Title: Zea mays LOC100282376 (Glucose-6-phosphate 1-epimerase) [B6T6S5]

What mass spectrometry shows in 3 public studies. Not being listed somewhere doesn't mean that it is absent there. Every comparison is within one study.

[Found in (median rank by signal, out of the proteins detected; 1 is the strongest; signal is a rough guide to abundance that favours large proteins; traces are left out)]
* root [rank 1400 of 5200 (1 study)]
* leaf [rank 1000 of 1600 (2 studies, 940 to 1100)]

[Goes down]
* live vs autoclaved Andropogon inoculum, both under ambient moisture [roots of greenhouse-grown maize plants inoculated with Andropogon virginicus soil rhizobiota]: 1.5× (n=3)